## si:dkey-224e22.2 Beta-galactosidase, Danio rerio

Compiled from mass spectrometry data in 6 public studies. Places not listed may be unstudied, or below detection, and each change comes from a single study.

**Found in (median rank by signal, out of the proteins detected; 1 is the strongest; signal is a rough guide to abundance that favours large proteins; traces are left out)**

gastrointestinal tract  no. 43 of 1700 (1 study)
liver  no. 1000 of 5200 (1 study)
eye  no. 1400 of 2700 (1 study)
PAC2 cells  no. 3500 of 6400 (1 study)
sperm  no. 3100 of 4700 (1 study)

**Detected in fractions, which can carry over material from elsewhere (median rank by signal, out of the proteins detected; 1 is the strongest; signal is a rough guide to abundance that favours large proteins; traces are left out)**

lens, nucleus  no. 120 of 1500 (1 study)
lens, cortex  no. 150 of 1600 (1 study)

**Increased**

zebrafish PAC2 embryonic cell line cultured cells; day 14 (stationary phase) vs day 8 (exponential phase): 1.7-fold (n=4)
zebrafish PAC2 embryonic cell line cultured cells; day 28 (late stationary phase) vs day 4 (early exponential phase): 3.2-fold (n=3)
zebrafish PAC2 embryonic cell line cultured cells; day 18 (early stationary phase) vs day 7 (mid-exponential phase): 3.3-fold (n=3)